Title: Pseudomonas aeruginosa Cell shape-determining protein MreC (mreC) [Q9HVU1]

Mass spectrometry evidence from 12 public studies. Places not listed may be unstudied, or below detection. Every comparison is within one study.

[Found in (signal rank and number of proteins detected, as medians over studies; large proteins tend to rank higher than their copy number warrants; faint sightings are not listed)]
* cultured cells (Pseudomonas aeruginosa with Pseudomonas phage WCHPA-P1) | #760 of 3400 (1 study)
* cultured cells (Pseudomonas aeruginosa with Pseudomonas phage phiKZ) | #1300 of 3000 (2 studies, 1200 to 1400)
* cultured cells | #1300 of 3100 (10 studies, middle half 1200 to 2000)
* intracellular in epithelial cells (Pseudomonas aeruginosa with Homo sapiens) | #2300 of 4200 (1 study)

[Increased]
* Pseudomonas aeruginosa clinical isolate LESB58 grown in cation-adjusted Mueller-Hinton broth; carbenicillin (4 h) vs untreated 4 h control: 3.4x (n=4)
* Pseudomonas aeruginosa UCBPP-PA14 cells in MOPS minimal medium; nutrient-replete growth vs 48 h nitrogen starvation: 2.5x (n=4)